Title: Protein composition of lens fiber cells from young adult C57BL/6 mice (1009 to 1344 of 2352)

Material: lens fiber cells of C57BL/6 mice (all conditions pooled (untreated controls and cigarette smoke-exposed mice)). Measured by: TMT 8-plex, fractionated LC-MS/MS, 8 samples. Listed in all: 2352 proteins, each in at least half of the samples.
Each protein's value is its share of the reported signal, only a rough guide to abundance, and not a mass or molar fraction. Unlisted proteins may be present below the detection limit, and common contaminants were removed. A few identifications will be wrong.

Rank,Gene,Accession,Protein name,Share (%)
1009,Washc5,Q8C2E7,WASH complex subunit 5,0.014
1010,Gltp,Q9JL62,Glycolipid transfer protein,0.014
1011,Mlf2,Q99KX1,Myeloid leukemia factor 2,0.014
1012,Ipo9,E9QKZ2,Importin-9,0.014
1013,Rpl36,P47964,Large ribosomal subunit protein eL36,0.014
1014,Vapa,Q9WV55,Vesicle-associated membrane protein-associated protein A,0.013
1015,Clu,Q06890,Clusterin,0.013
1016,Calcoco1,E9Q7U2,Calcium-binding and coiled-coil domain-containing protein 1,0.013
1017,Tfg,Q9Z1A1,TFG protein,0.013
1018,Ces5a,Q6AW46,Carboxylesterase 5A,0.013
1019,Mob1b,Q8BPB0,MOB kinase activator 1B,0.013
1020,Rcn2,Q8BP92,Reticulocalbin-2,0.013
1021,Pdxp,P60487,Chronophin,0.013
1022,Ndufa11,Q9D8B4,NADH dehydrogenase [ubiquinone] 1 alpha subcomplex subunit 11,0.013
1023,Pcyt2,Q922E4,Ethanolamine-phosphate cytidylyltransferase,0.013
1024,Denr,Q9CQJ6,Density-regulated protein,0.013
1025,Slc25a39,Q9D8K8,Mitochondrial glutathione transporter SLC25A39,0.013
1026,Sephs1,Q8BH69,"Selenide, water dikinase 1",0.013
1027,Gnl1,P36916,Guanine nucleotide-binding protein-like 1,0.013
1028,Cyb5r3,Q9DCN2,NADH-cytochrome b5 reductase 3,0.013
1029,Dhx32,Q8BZS9,Putative pre-mRNA-splicing factor ATP-dependent RNA helicase DHX32,0.013
1030,Gphn,Q8BUV3,Gephyrin,0.013
1031,Eif4b,Q8BGD9,Eukaryotic translation initiation factor 4B,0.013
1032,Aco1,P28271,Cytoplasmic aconitate hydratase,0.013
1033,Bag1,Q60739,BAG family molecular chaperone regulator 1,0.013
1034,Mydgf,Q9CPT4,Myeloid-derived growth factor,0.013
1035,Ddx39b,Q9Z1N5,Spliceosome RNA helicase Ddx39b,0.013
1036,Slc7a5,Q9Z127,Large neutral amino acids transporter small subunit 1,0.013
1037,Clic4,Q9QYB1,Chloride intracellular channel protein 4,0.013
1038,Saal1,Q9D2C2,Protein SAAL1,0.013
1039,Csk,P41241,Tyrosine-protein kinase CSK,0.013
1040,Pals2,Q9JLB0,Protein PALS2,0.013
1041,Eefsec,A0A0N4SUV6,Selenocysteine-specific elongation factor,0.013
1042,Prkab2,Q6PAM0,5'-AMP-activated protein kinase subunit beta-2,0.013
1043,Rps27l,Q6ZWY3,Small ribosomal subunit protein eS27-like,0.013
1044,Lgals3,P16110,Galectin-3,0.013
1045,Tmem33,A0A0R4J1Z3,Transmembrane protein 33,0.013
1046,Sar1b,Q9CQC9,Small COPII coat GTPase SAR1B,0.013
1047,Rexo2,Q9D8S4,"Oligoribonuclease, mitochondrial",0.013
1048,Ptgr2,Q3TXN1,Prostaglandin reductase 2,0.013
1049,Stxbp1,O08599,Syntaxin-binding protein 1,0.013
1050,Mapre3,Q6PER3,Microtubule-associated protein RP/EB family member 3,0.013
1051,Sesn1,E9PXR3,Sestrin-1,0.012
1052,Ecpas,Q6PDI5,Proteasome adapter and scaffold protein ECM29,0.012
1053,Hba-a1,Q91VB8,Alpha globin 1,0.012
1054,Mylk,Q6PDN3,"Myosin light chain kinase, smooth muscle",0.012
1055,Trappc1,Q5NCF2,Trafficking protein particle complex subunit 1,0.012
1056,Ociad1,Q9CRD0,OCIA domain-containing protein 1,0.012
1057,Fign,Q9ERZ6,Fidgetin,0.012
1058,Camk1,Q91YS8,Calcium/calmodulin-dependent protein kinase type 1,0.012
1059,Rps15,P62843,Small ribosomal subunit protein uS19,0.012
1060,Hspbp1,Q99P31,Hsp70-binding protein 1,0.012
1061,Nmral1,D3YU12,NmrA-like family domain-containing protein 1,0.012
1062,Sumo2,H7BWX9,Small ubiquitin-related modifier 2,0.012
1063,Clpp,O88696,"ATP-dependent Clp protease proteolytic subunit, mitochondrial",0.012
1064,Eif6,O55135,Eukaryotic translation initiation factor 6,0.012
1065,Cyb5r2,Q3KNK3,NADH-cytochrome b5 reductase 2,0.012
1066,Hspa2,P17156,Heat shock-related 70 kDa protein 2,0.012
1067,Ruvbl1,P60122,RuvB-like 1,0.012
1068,Rptor,Q8K4Q0,Regulatory-associated protein of mTOR,0.012
1069,Nae1,Q8VBW6,NEDD8-activating enzyme E1 regulatory subunit,0.012
1070,Ift25,Q9D6H2,Intraflagellar transport protein 25 homolog,0.012
1071,Napg,Q9CWZ7,Gamma-soluble NSF attachment protein,0.012
1072,Atp6v1d,P57746,V-type proton ATPase subunit D,0.012
1073,Tbcel,Q8C5W3,Tubulin-specific chaperone cofactor E-like protein,0.012
1074,Nrdc,Q8BHG1,Nardilysin,0.012
1075,Akr7a2,Q8CG76,Aflatoxin B1 aldehyde reductase member 2,0.012
1076,Gga1,Q8R0H9,ADP-ribosylation factor-binding protein GGA1,0.012
1077,Dohh,Q99LN9,Deoxyhypusine hydroxylase,0.012
1078,Cask,O70589,Peripheral plasma membrane protein CASK,0.012
1079,Klhdc8b,A0A0A6YWH8,Kelch domain-containing protein 8B,0.012
1080,Chmp3,Q9CQ10,Charged multivesicular body protein 3,0.012
1081,Ndufb6,Q3UIU2,NADH dehydrogenase [ubiquinone] 1 beta subcomplex subunit 6,0.012
1082,Rab35,Q6PHN9,Ras-related protein Rab-35,0.012
1083,Prxl2b,Q9DB60,Prostamide/prostaglandin F synthase,0.012
1084,Mpc2,Q9D023,Mitochondrial pyruvate carrier 2,0.012
1085,Lancl1,O89112,Glutathione S-transferase LANCL1,0.012
1086,RTRAF,Q9CQE8,"RNA transcription, translation and transport factor protein",0.012
1087,Srm,Q64674,Spermidine synthase,0.012
1088,Cdv3,Q4VAA2,Protein CDV3,0.012
1089,Igbp1,Q61249,Immunoglobulin-binding protein 1,0.012
1090,Rabggtb,A0A0G2JG79,Geranylgeranyl transferase type-2 subunit beta,0.012
1091,Ppp6r3,G5E8R4,Serine/threonine-protein phosphatase 6 regulatory subunit 3,0.012
1092,Syne1,A0A1L1STC6,Nesprin-1,0.012
1093,Pelo,Q80X73,Protein pelota homolog,0.012
1094,Ppih,A2BGI8,Peptidyl-prolyl cis-trans isomerase,0.012
1095,Cbfb,Q08024,Core-binding factor subunit beta,0.012
1096,Pfkm,P47857,"ATP-dependent 6-phosphofructokinase, muscle type",0.012
1097,Epb41l1,A2AUK8,Band 4.1-like protein 1,0.012
1098,Ppm1a,P49443,Protein phosphatase 1A,0.011
1099,Adk,P55264,Adenosine kinase,0.011
1100,Uba3,Q8C878,NEDD8-activating enzyme E1 catalytic subunit,0.011
1101,Pmvk,D3YXP6,Phosphomevalonate kinase,0.011
1102,Mri1,Q9CQT1,Methylthioribose-1-phosphate isomerase,0.011
1103,Nedd8,P29595,Ubiquitin-like protein NEDD8,0.011
1104,Gnaq,P21279,Guanine nucleotide-binding protein G(q) subunit alpha,0.011
1105,Optn,Q8K3K8,Optineurin,0.011
1106,Acyp1,E9QJT5,Acylphosphatase,0.011
1107,Eif4h,Q9WUK2,Eukaryotic translation initiation factor 4H,0.011
1108,Ccs,Q9WU84,Copper chaperone for superoxide dismutase,0.011
1109,Wdsub1,Q9D0I6,"WD repeat, SAM and U-box domain-containing protein 1",0.011
1110,H1-0,P10922,Histone H1.0,0.011
1111,Wasf2,Q8BH43,Actin-binding protein WASF2,0.011
1112,Dctn6,Q9WUB4,Dynactin subunit 6,0.011
1113,Stard10,E9PVP0,START domain-containing protein 10,0.011
1114,Enoph1,Q8BGB7,Enolase-phosphatase E1,0.011
1115,Fam169a,Q5XG69,Soluble lamin-associated protein of 75 kDa,0.011
1116,Ptpru,B1AUH1,Receptor-type tyrosine-protein phosphatase U,0.011
1117,Tatdn1,Q6P8M1,Deoxyribonuclease TATDN1,0.011
1118,Pcp4,P63054,Calmodulin regulator protein PCP4,0.011
1119,Isoc1,Q91V64,Isochorismatase domain-containing protein 1,0.011
1120,Alox15,P39654,Polyunsaturated fatty acid lipoxygenase ALOX15,0.011
1121,Bag3,Q9JLV1,BAG family molecular chaperone regulator 3,0.011
1122,Ubxn1,A0A498WFS2,UBX domain-containing protein 1,0.011
1123,Rap1b,Q99JI6,Ras-related protein Rap-1b,0.011
1124,Mtmr9,Q9Z2D0,Myotubularin-related protein 9,0.011
1125,Dnmbp,A0A0R4J055,Dynamin-binding protein,0.011
1126,Bpgm,P15327,Bisphosphoglycerate mutase,0.011
1127,Arrb1,J3QNU6,Beta-arrestin-1,0.011
1128,Eri3,Q8C460,ERI1 exoribonuclease 3,0.011
1129,Mthfsl,L7N466,5-formyltetrahydrofolate cyclo-ligase,0.011
1130,Rab21,P35282,Ras-related protein Rab-21,0.011
1131,Scrn3,Q3TMH2,Secernin-3,0.011
1132,Lzic,Q8K3C3,Protein LZIC,0.011
1133,Gja3,Q64448,Gap junction alpha-3 protein,0.011
1134,Apex1,P28352,DNA repair nuclease/redox regulator APEX1,0.011
1135,Rab5b,P61021,Ras-related protein Rab-5B,0.011
1136,Afdn,E9Q852,Afadin,0.011
1137,Vps37c,Q8R105,Vacuolar protein sorting-associated protein 37C,0.011
1138,Mblac2,Q8BL86,Acyl-coenzyme A thioesterase MBLAC2,0.011
1139,Otulin,Q3UCV8,Ubiquitin thioesterase otulin,0.011
1140,Prox1,P48437,Prospero homeobox protein 1,0.011
1141,Hip1,Q8VD75,Huntingtin-interacting protein 1,0.011
1142,Rpl35a,O55142,Large ribosomal subunit protein eL33,0.011
1143,Gbf1,Q6DFZ1,Golgi-specific brefeldin A-resistance guanine nucleotide exchange factor 1,0.011
1144,Setd3,Q91WC0,Actin-histidine N-methyltransferase,0.011
1145,Cdipt,A0A0U1RP13,CDP-diacylglycerol--inositol 3-phosphatidyltransferase,0.011
1146,Fbxo22,Q78JE5,F-box only protein 22,0.011
1147,Hdgfl3,Q9JMG7,Hepatoma-derived growth factor-related protein 3,0.011
1148,Wdr26,E0CYH4,WD repeat-containing protein 26,0.011
1149,199,199,,0.011
1150,Hsd17b10,Q99N15,17beta-hydroxysteroid dehydrogenase type 10/short chain L-3-hydroxyacyl-CoA dehydrogenase,0.011
1151,Nudt21,A0A1D5RM23,Cleavage and polyadenylation specificity factor subunit 5,0.011
1152,Pfdn6,Q03958,Prefoldin subunit 6,0.011
1153,Arf6,P62331,ADP-ribosylation factor 6,0.011
1154,Wdr61,Q8BVQ0,WD repeat-containing protein 61,0.011
1155,Lim2,P56563,Lens fiber membrane intrinsic protein,0.011
1156,Rbbp9,O88851,Serine hydrolase RBBP9,0.01
1157,Rab3a,P63011,Ras-related protein Rab-3A,0.01
1158,Triobp,A0A2U3TZ82,TRIO and F-actin-binding protein,0.01
1159,Npepl1,Q6NSR8,Probable aminopeptidase NPEPL1,0.01
1160,Oxsr1,Q6P9R2,Serine/threonine-protein kinase OSR1,0.01
1161,Trim28,Q62318,Transcription intermediary factor 1-beta,0.01
1162,Gm3839,S4R1W1,Glyceraldehyde-3-phosphate dehydrogenase,0.01
1163,Dipk2a,Q3USZ8,Divergent protein kinase domain 2A,0.01
1164,Eloc,P83940,Elongin-C,0.01
1165,Sugt1,Q9CX34,Protein SGT1 homolog,0.01
1166,Dlst,Q9D2G2,"Dihydrolipoyllysine-residue succinyltransferase component of 2-oxoglutarate dehydrogenase complex, mitochondrial",0.01
1167,Psmd10,Q9Z2X2,26S proteasome non-ATPase regulatory subunit 10,0.01
1168,Hibadh,Q99L13,"3-hydroxyisobutyrate dehydrogenase, mitochondrial",0.01
1169,Plaat3,Q8R3U1,Phospholipase A and acyltransferase 3,0.01
1170,Hsf4,G3UX32,Heat shock factor protein 4,0.01
1171,Abraxas2,D3Z4D8,BRISC complex subunit Abraxas 2,0.01
1172,Nqo1,Q64669,NAD(P)H dehydrogenase [quinone] 1,0.01
1173,Aimp2,Q8R010,Aminoacyl tRNA synthase complex-interacting multifunctional protein 2,0.01
1174,Prkca,Q4VA93,Protein kinase C,0.01
1175,Aagab,Q8R2R3,Alpha- and gamma-adaptin-binding protein p34,0.01
1176,Pgm2,Q7TSV4,Phosphopentomutase,0.01
1177,Hnrnpu,Q8VEK3,Heterogeneous nuclear ribonucleoprotein U,0.01
1178,Naa25,Q8BWZ3,"N-alpha-acetyltransferase 25, NatB auxiliary subunit",0.01
1179,Pfdn1,Q9CQF7,Prefoldin 1,0.01
1180,Ube2z,Q3UE37,Ubiquitin-conjugating enzyme E2 Z,0.01
1181,Tbc1d7,Q9D0K0,TBC1 domain family member 7,0.01
1182,Pef1,Q8BFY6,Peflin,0.01
1183,Mgst1,Q91VS7,Microsomal glutathione S-transferase 1,0.01
1184,Eif2s3y,Q9Z0N2,"Eukaryotic translation initiation factor 2 subunit 3, Y-linked",0.01
1185,Fau,A0A494BBA8,40S ribosomal protein S30,0.01
1186,Wdr11,G5E8J3,WD repeat-containing protein 11,0.01
1187,Ralgps2,Q9ERD6,Ras-specific guanine nucleotide-releasing factor RalGPS2,0.0099
1188,Ccdc25,Q78PG9,Coiled-coil domain-containing protein 25,0.0099
1189,Rimoc1,Q8BR90,RAB7A-interacting MON1-CCZ1 complex subunit 1,0.0099
1190,Bag6,Q9Z1R2,Large proline-rich protein BAG6,0.0099
1191,Brox,Q8K2Q7,BRO1 domain-containing protein BROX,0.0099
1192,Dph5,Q9CWQ0,Diphthine methyl ester synthase,0.0098
1193,Babam2,D3Z7P0,BRISC and BRCA1-A complex member 2,0.0098
1194,Ppp4r1,E9PX53,Serine/threonine-protein phosphatase 4 regulatory subunit 1,0.0098
1195,Uchl5,Q9WUP7,Ubiquitin carboxyl-terminal hydrolase isozyme L5,0.0098
1196,Dhx9,E9QNN1,ATP-dependent RNA helicase A,0.0098
1197,Tial1,Q921W2,Nucleolysin TIAR,0.0097
1198,Rock2,A0A1Y7VMN0,Rho-associated protein kinase 2,0.0097
1199,Lactb2,Q99KR3,Endoribonuclease LACTB2,0.0097
1200,Gbe1,Q9D6Y9,"1,4-alpha-glucan-branching enzyme",0.0097
1201,Wipi1,Q8R3E3,WD repeat domain phosphoinositide-interacting protein 1,0.0097
1202,Wdr77,Q99J09,Methylosome protein WDR77,0.0097
1203,P4hb,P09103,Protein disulfide-isomerase,0.0097
1204,Naa50,Q6PGB6,N-alpha-acetyltransferase 50,0.0097
1205,Ttc39a,A2ACP1,Tetratricopeptide repeat protein 39A,0.0097
1206,Ak2,Q9WTP6,"Adenylate kinase 2, mitochondrial",0.0096
1207,160,160,,0.0096
1208,Slc25a11,Q9CR62,Mitochondrial 2-oxoglutarate/malate carrier protein,0.0096
1209,Ptbp1,P17225,Polypyrimidine tract-binding protein 1,0.0096
1210,Timp3,P39876,Metalloproteinase inhibitor 3,0.0096
1211,Alg2,Q9DBE8,"Alpha-1,3/1,6-mannosyltransferase ALG2",0.0096
1212,Brcc3,P46737,Lys-63-specific deubiquitinase BRCC36,0.0096
1213,Tbc1d17,I6L974,TBC1 domain family member 17,0.0095
1214,Zbtb8os,B2KGA7,Protein archease,0.0095
1215,Inpp5a,Q7TNC9,Inositol polyphosphate-5-phosphatase A,0.0095
1216,Igf2bp2,Q5SF07,Insulin-like growth factor 2 mRNA-binding protein 2,0.0095
1217,Vta1,F6W5Q8,Vacuolar protein sorting-associated protein VTA1 homolog,0.0095
1218,Crocc,Q8CJ40,Rootletin,0.0095
1219,Dcun1d1,Q9QZ73,DCN1-like protein 1,0.0095
1220,Dnajb1,Q3TYL7,DnaJ homolog subfamily B member 1,0.0094
1221,Mvp,Q9EQK5,Major vault protein,0.0094
1222,Nt5c,Q9JM14,"5'(3')-deoxyribonucleotidase, cytosolic type",0.0094
1223,Dock5,B2RY04,Dedicator of cytokinesis protein 5,0.0094
1224,Usp15,Q8R5H1,Ubiquitin carboxyl-terminal hydrolase 15,0.0094
1225,Rtn4,Q99P72,Reticulon-4,0.0093
1226,Cdc42ep4,Q9JM96,Cdc42 effector protein 4,0.0093
1227,Plpbp,Q9Z2Y8,Pyridoxal phosphate homeostasis protein,0.0093
1228,2210010C04Rik,Q9CPN9,RIKEN cDNA 2210010C04 gene,0.0093
1229,Necap2,Q9D1J1,Adaptin ear-binding coat-associated protein 2,0.0093
1230,Sh3glb1,Q9JK48,Endophilin-B1,0.0093
1231,Psmg1,Q9JK23,Proteasome assembly chaperone 1,0.0093
1232,Adss2,P46664,Adenylosuccinate synthetase isozyme 2,0.0093
1233,Gnb1,P62874,Guanine nucleotide-binding protein G(I)/G(S)/G(T) subunit beta-1,0.0093
1234,Acot7,E9PYH2,Cytosolic acyl coenzyme A thioester hydrolase,0.0092
1235,Lgmn,O89017,Legumain,0.0092
1236,Atp5c1,Q8C2Q8,ATP synthase subunit gamma,0.0092
1237,Trappc6b,Q9D289,Trafficking protein particle complex subunit 6B,0.0092
1238,Pithd1,Q8BWR2,PITH domain-containing protein 1,0.0092
1239,Pts,Q9R1Z7,6-pyruvoyl tetrahydrobiopterin synthase,0.0092
1240,Abhd4,A0A0G2JEC8,(Lyso)-N-acylphosphatidylethanolamine lipase,0.0092
1241,Acot6,Q32Q92,Acyl-coenzyme A thioesterase 6,0.0092
1242,Prkag2,Q8BIQ9,5'-AMP-activated protein kinase subunit gamma-2,0.0091
1243,Eef1e1,Q9D1M4,Eukaryotic translation elongation factor 1 epsilon-1,0.0091
1244,Abi2,P62484,Abl interactor 2,0.0091
1245,Upp1,P52624,Uridine phosphorylase 1,0.0091
1246,Lrrc20,Q8CI70,Leucine-rich repeat-containing protein 20,0.0091
1247,Crabp2,P22935,Cellular retinoic acid-binding protein 2,0.0091
1248,Mtr,A6H5Y3,Methionine synthase,0.0091
1249,Cope,O89079,Coatomer subunit epsilon,0.0091
1250,Aspscr1,Q8VBT9,Tether containing UBX domain for GLUT4,0.0089
1251,Sh3bgr,E9Q2Q9,SH3 domain-binding glutamic acid-rich protein,0.0089
1252,Sdr39u1,Q5M8N4,Epimerase family protein SDR39U1,0.0089
1253,Lss,Q8BLN5,Lanosterol synthase,0.0089
1254,Hgs,Q99LI8,Hepatocyte growth factor-regulated tyrosine kinase substrate,0.0089
1255,Banf1,O54962,Barrier-to-autointegration factor,0.0089
1256,Ngfr,Q9Z0W1,Tumor necrosis factor receptor superfamily member 16,0.0088
1257,Gabarapl2,P60521,Gamma-aminobutyric acid receptor-associated protein-like 2,0.0088
1258,Arl1,P61211,ADP-ribosylation factor-like protein 1,0.0088
1259,Eif2b1,Q99LC8,Translation initiation factor eIF2B subunit alpha,0.0087
1260,Ndufa2,Q9CQ75,NADH dehydrogenase [ubiquinone] 1 alpha subcomplex subunit 2,0.0087
1261,Rras2,P62071,Ras-related protein R-Ras2,0.0087
1262,Macroh2a1,Q9QZQ8,Core histone macro-H2A.1,0.0087
1263,Txnl4a,P83877,Thioredoxin-like protein 4A,0.0087
1264,Map2k4,P47809,Dual specificity mitogen-activated protein kinase kinase 4,0.0086
1265,Fam107b,Q3TGF2,Protein FAM107B,0.0086
1266,153,153,,0.0086
1267,Gcsh,Q91WK5,"Glycine cleavage system H protein, mitochondrial",0.0086
1268,Psmg2,Q9EST4,Proteasome assembly chaperone 2,0.0085
1269,Polr2g,P62488,DNA-directed RNA polymerase II subunit RPB7,0.0085
1270,0610009B22Rik,Q8R3W2,RIKEN cDNA 0610009B22 gene,0.0084
1271,Snap47,B2FDF6,Synaptosomal-associated protein 47,0.0084
1272,Ufm1,P61961,Ubiquitin-fold modifier 1,0.0084
1273,Cpt2,P52825,"Carnitine O-palmitoyltransferase 2, mitochondrial",0.0084
1274,Fbxo25,A0A1B0GRC8,F-box only protein 25,0.0084
1275,Nit1,Q8VDK1,Deaminated glutathione amidase,0.0084
1276,Eno2,P17183,Gamma-enolase,0.0084
1277,Sec24c,G3X972,"Sec24-related gene family, member C (S. cerevisiae)",0.0084
1278,Cpne1,B7ZCP4,Copine-1,0.0084
1279,Usp10,P52479,Ubiquitin carboxyl-terminal hydrolase 10,0.0083
1280,Setd6,Q9CWY3,N-lysine methyltransferase SETD6,0.0083
1281,Akt1,P31750,RAC-alpha serine/threonine-protein kinase,0.0083
1282,Hp1bp3,Q3TEA8,Heterochromatin protein 1-binding protein 3,0.0083
1283,Pdcd6,P12815,Programmed cell death protein 6,0.0083
1284,Apip,Q9WVQ5,Methylthioribulose-1-phosphate dehydratase,0.0083
1285,Gmppb,Q8BTZ7,Mannose-1-phosphate guanylyltransferase catalytic subunit beta,0.0083
1286,Dnajc7,Q9QYI3,DnaJ homolog subfamily C member 7,0.0083
1287,Aldh1a3,Q9JHW9,Retinaldehyde dehydrogenase 3,0.0083
1288,Upf1,Q9EPU0,Regulator of nonsense transcripts 1,0.0082
1289,Dusp3,B1AQF4,Dual specificity protein phosphatase,0.0082
1290,Celf1,P28659,CUGBP Elav-like family member 1,0.0082
1291,Hemk2,Q6SKR2,Methyltransferase HEMK2,0.0082
1292,Pip4k2a,O70172,Phosphatidylinositol 5-phosphate 4-kinase type-2 alpha,0.0082
1293,Shc1,P98083,SHC-transforming protein 1,0.0082
1294,Adrm1,Q9JKV1,Proteasomal ubiquitin receptor ADRM1,0.0082
1295,Cp,G3X8Q5,Ceruloplasmin,0.0082
1296,Nme1,P15532,Nucleoside diphosphate kinase A,0.0082
1297,Sh3bgrl2,A0A087WS96,SH3 domain-binding glutamic acid-rich-like protein,0.0082
1298,Msto1,Q2YDW2,Protein misato homolog 1,0.0081
1299,Pon2,Q62086,Serum paraoxonase/arylesterase 2,0.0081
1300,Ap3b1,Q9Z1T1,AP-3 complex subunit beta-1,0.0081
1301,Sdk2,Q6V4S5,Protein sidekick-2,0.0081
1302,Hspb6,Q5EBG6,Heat shock protein beta-6,0.0081
1303,Rbx1,A0A2R8W6G1,E3 ubiquitin-protein ligase RBX1,0.0081
1304,Gcn1,E9PVA8,Stalled ribosome sensor GCN1,0.0081
1305,Acat2,G3XA25,"Acetyl-CoA acetyltransferase, cytosolic",0.0081
1306,Ap2s1,P62743,AP-2 complex subunit sigma,0.0081
1307,Smap2,Q7TN29,Stromal membrane-associated protein 2,0.0081
1308,Pin1,Q9QUR7,Peptidyl-prolyl cis-trans isomerase NIMA-interacting 1,0.008
1309,Setd7,Q8VHL1,Histone-lysine N-methyltransferase SETD7,0.008
1310,Mocs3,A2BDX3,Adenylyltransferase and sulfurtransferase MOCS3,0.008
1311,Sae1,Q9R1T2,SUMO-activating enzyme subunit 1,0.0079
1312,Tecr,Q52L67,Gpsn2 protein,0.0079
1313,Srsf1,H7BX95,Serine/arginine-rich-splicing factor 1,0.0079
1314,Nudcd2,Q9CQ48,NudC domain-containing protein 2,0.0079
1315,Rwdd1,Q9CQK7,RWD domain-containing protein 1,0.0079
1316,Appl1,Q8K3H0,DCC-interacting protein 13-alpha,0.0079
1317,Arpc1b,Q9WV32,Actin-related protein 2/3 complex subunit 1B,0.0078
1318,Vps25,Q9CQ80,Vacuolar protein-sorting-associated protein 25,0.0078
1319,Rmc1,Q8VC42,Regulator of MON1-CCZ1 complex,0.0078
1320,Dip2b,B2RQC7,DIP2 disco-interacting protein 2 homolog B (Drosophila),0.0078
1321,Hbb-bs,A8DUK4,Beta-globin,0.0078
1322,Naxe,Q8K4Z3,NAD(P)H-hydrate epimerase,0.0078
1323,Xpot,A0A1W2P7Q6,Exportin-T,0.0077
1324,Nln,Q91YP2,"Neurolysin, mitochondrial",0.0077
1325,Pfkp,Q8C605,ATP-dependent 6-phosphofructokinase,0.0077
1326,Cstb,Q62426,Cystatin-B,0.0077
1327,Hikeshi,Q9DD02,Protein Hikeshi,0.0077
1328,Hnrnpr,Q8VHM5,Heterogeneous nuclear ribonucleoprotein R,0.0077
1329,Slk,O54988,STE20-like serine/threonine-protein kinase,0.0077
1330,Nrbp1,D3YUV1,Nuclear receptor-binding protein,0.0077
1331,Nono,Q99K48,Non-POU domain-containing octamer-binding protein,0.0077
1332,Nudt16,Q6P3D0,U8 snoRNA-decapping enzyme,0.0077
1333,Cdk5,P49615,Cyclin-dependent kinase 5,0.0077
1334,Hnrnpc,Q9Z204,Heterogeneous nuclear ribonucleoproteins C1/C2,0.0076
1335,Snx3,Q78ZM0,Sorting nexin-3,0.0075
1336,Larp1,Z4YJT3,La-related protein 1,0.0075
1337,Msi1,Q61474,RNA-binding protein Musashi homolog 1,0.0075
1338,Pfdn2,O70591,Prefoldin subunit 2,0.0075
1339,Cast,Q8CE04,Calpastatin,0.0075
1340,Pitpnc1,Q8K4R4,Cytoplasmic phosphatidylinositol transfer protein 1,0.0075
1341,S100a10,P08207,Protein S100-A10,0.0075
1342,Gm28042,B7ZCM9,Phospholipase A2,0.0074
1343,Cdk4,E9Q9E4,Cyclin-dependent kinase 4,0.0074
1344,Sipa1l3,G3X9J0,Signal-induced proliferation-associated 1-like protein 3,0.0074